## Ixodes ricinus V5HQ08 – putative programmed cell death protein - signalP detected

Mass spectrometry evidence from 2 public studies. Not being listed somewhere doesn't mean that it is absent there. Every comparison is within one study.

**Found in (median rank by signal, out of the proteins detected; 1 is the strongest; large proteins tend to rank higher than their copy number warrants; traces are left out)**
midgut — rank 480 of 940 (2 studies, 440 to 530)

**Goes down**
3 days of feeding vs unfed [midgut of adult female Ixodes ricinus ticks]: 1.9× (n=3)
11 days after detachment vs unfed [midgut of adult female Ixodes ricinus ticks]: quantified only in Unfed (n=3)